Cyp1a2 – Cytochrome P450 1A2 in Mus musculus

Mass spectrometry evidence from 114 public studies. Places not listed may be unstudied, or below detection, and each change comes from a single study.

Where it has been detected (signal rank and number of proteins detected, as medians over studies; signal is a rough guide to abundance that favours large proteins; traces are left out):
- hepatocytes | rank 240 of 3900 (5 studies, 200 to 940)
- liver | rank 330 of 4500 (97 studies, middle half 220 to 580)
- primary hepatocytes | rank 800 of 4900 (2 studies, 780 to 820)
- liver-recruited macrophages | rank 1500 of 4600 (1 study)
- B cells | rank 2200 of 3400 (1 study)
- spleen | rank 3900 of 7300 (2 studies, 2800 to 4900)

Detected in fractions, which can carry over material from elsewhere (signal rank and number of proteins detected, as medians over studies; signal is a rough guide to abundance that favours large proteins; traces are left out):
- liver, cytoplasm | rank 220 of 6600 (1 study)
- primary hepatocytes, insoluble fraction | rank 140 of 2200 (1 study)
- liver, nuclear extract | rank 270 of 6500 (1 study)
- liver, post-nuclear supernatant | rank 340 of 3800 (1 study)
- liver, mitochondria | rank 240 of 1600 (7 studies, 140 to 280)
- liver, nucleus | rank 620 of 2800 (1 study)
- liver, membranes | rank 840 of 3500 (1 study)

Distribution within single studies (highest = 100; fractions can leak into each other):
- liver 100, brain 11, kidney 7
- liver 100, brain 10, kidney 10
- liver 100

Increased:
- liver of male C57BL/6 mice | NPLC0393 vs no NPLC0393, both with CCl4 | 2.4x (n=3)
- liver of adult C57BL/6 mice | NRF1 knockout vs control | 2.1x (n=12)
- liver tissue of adult male C57BL/6N mice on a high-fat diet | IMT vs vehicle, both on a high-fat diet | 1.5x (n=3)
- liver of C57BL/6J mice | 4 weeks vs 1 week of age | 5.8x (n=10)
- cytoplasmic fraction of livers from 3-month-old C57BL/6 mice | hepatocyte-specific Atg7 knockout vs control | 2.3x
- liver of mice | partial hepatectomy vs control | 1.8x (n=7)
- primary hepatocytes isolated from liver of adult male C57BL/6NTac mice and 2D-cultured vs liver of adult male C57BL/6NTac mice | 24 h 2D culture of primary hepatocytes vs whole liver | 1.6x (n=8)
- subcutaneous white adipose tissue of male C57BL/6J mice | cold (5 °C) vs thermoneutral (30 °C), 3 weeks | 3.3x (n=5)

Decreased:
- primary hepatocytes isolated from mouse liver, cultured | Lrrc58 siRNA B vs scramble siRNA | 1.3x (n=5)
- mitochondria isolated from liver of adult C3H/HeJ mice | DEN-induced tumor vs saline-treated liver | 11x (n=8)
- mitochondria isolated from liver of adult C3H/HeJ mice | DEN-induced tumor vs nontumor tissue of DEN-treated mice | 7.5x (n=9)
- liver of C57BL/6N-background mice | Apc/Smad4 intestinal cancer cachexia vs wild-type littermates, females | 2.6x (n=2)
- liver of C57BL/6N-background mice | Apc/Smad4 intestinal cancer cachexia vs wild-type littermates, males | 2.8x (n=2)
- liver of BALB/c nude mice | SEKI melanoma xenograft cachexia vs tumour-free controls, females | 1.8x (n=2)
- liver of BALB/c nude mice | SEKI melanoma xenograft cachexia vs tumour-free controls, males | 2.5x (n=2)
- liver of mice | high-fat diet vs normal chow, wild type | 2.1x (n=5)
- liver of male C57BL/6 mice | CCl4 vs olive oil control | 3x (n=3)
- liver of mice | HPRT1 DsiRNA lipid nanoparticles vs no lipid nanoparticles, wild type | 2.1x (n=3)
- liver of mice | HPRT1 DsiRNA lipid nanoparticles vs no lipid nanoparticles, LDLR knockout | 3.5x (n=3)
- liver tissue of adult male C57BL/6N mice on a high-fat diet vs liver tissue of adult male C57BL/6N mice on a chow diet | high-fat diet vs chow diet, both vehicle-treated | 1.5x (n=3)
- livers of adult female mice after 24 h fasting | hepatocyte Tsc1 knockout with RagA GTP vs wild type | 3.2x (n=4)
- liver of mice | advanced NASH (fibrotic) vs normal | 2.3x (n=8)
- liver of Ldlr-deficient mice | high-fat diet vs regular chow diet, 6 months | 2.2x (n=6)
- liver of mice | liver-specific Lonp1 knockout vs wild type | 2.2x (n=3)
- liver of mice | old (19-21 months) vs young adult (3-4 months) | 2x (n=5)
- liver of adult male CD2F1 mice | C26 tumour-bearing cachexia vs PBS control, both vehicle-treated | 5.3x (n=4)
- liver of mice | long-acting glucagon analogue vs vehicle, chow diet | 1.7x (n=4)
- liver of mice | high-fat diet vs normal chow diet | 3.9x (n=8)

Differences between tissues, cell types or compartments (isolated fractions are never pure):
- Mus musculus nuclear extract | kidney vs liver, ZT4 | 280x lower (n=3)
- Mus musculus nuclear extract | kidney vs liver, ZT7 | quantified only in Liver ZT7 (n=3)
- Mus musculus nuclear extract | kidney vs liver, ZT10 | 290x lower (n=3)
- hepatocytes sorted by CD73 and E-cadherin from mouse liver | lobule layer 8 vs lobule layer 1 | 32x lower (n=5)
- Mus musculus | liver vs kidney | 1.8x higher (n=4)
- Mus musculus | liver vs brain | 9.4x higher (n=2)
- Mus musculus | liver vs brain | 10x higher (n=2)
- Mus musculus nuclear extract | lung vs liver, ZT7 | 11x lower (n=3)